== Arabidopsis thaliana GMII – Alpha-mannosidase 2 [Q9LFR0] ==

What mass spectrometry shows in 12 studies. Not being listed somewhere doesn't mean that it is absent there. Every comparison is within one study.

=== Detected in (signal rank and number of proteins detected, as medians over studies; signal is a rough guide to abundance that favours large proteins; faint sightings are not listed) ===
- leaf epidermis — no. 1300 of 3700 (1 study)
- leaf epidermis (Arabidopsis thaliana with Fusarium graminearum) — no. 1300 of 3600 (1 study)
- seed — no. 2700 of 7800 (1 study)
- root — no. 3500 of 6600 (5 studies, 1900 to 4500)
- whole plant — no. 4700 of 10000 (1 study)

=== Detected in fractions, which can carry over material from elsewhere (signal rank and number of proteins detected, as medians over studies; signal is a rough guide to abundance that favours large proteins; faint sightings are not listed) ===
- root, plasma membrane — no. 950 of 4800 (1 study)
- seed, monosomes — no. 1200 of 6300 (1 study)

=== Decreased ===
- seeds of Arabidopsis thaliana accession Col-0; imbibed (48 h) vs after-ripened seeds, monosomal fraction: 3.2× (n=3)
- seeds of Arabidopsis thaliana accession Cvi-0; imbibed (48 h) vs after-ripened seeds, monosomal fraction: 2.5× (n=3)
- seeds of Arabidopsis thaliana accession Cvi-0 vs seeds of Arabidopsis thaliana accession Col-0; Cvi-0 vs Col-0, imbibed seeds, polysomal fraction: 1.9× (n=3)
- whole seedlings of Arabidopsis thaliana Col-0 grown 3 days in the dark; 72 h white light vs 0 h (etiolated): 1.9× (n=3)
- whole seedlings of Arabidopsis thaliana Col-0 grown 3 days in the dark; 96 h white light vs 0 h (etiolated): 2× (n=3)

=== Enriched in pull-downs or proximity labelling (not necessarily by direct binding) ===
- streptavidin pull-downs from roots of Arabidopsis thaliana seedlings fed biotin; CASP1-TurboID vs cytosolic TurboID: 22× (n=3)
- streptavidin pull-downs from roots of Arabidopsis thaliana seedlings fed biotin; CASP1-TurboID vs plasma membrane TurboID (SYP122): quantified only in CASP1-TurboID (n=3)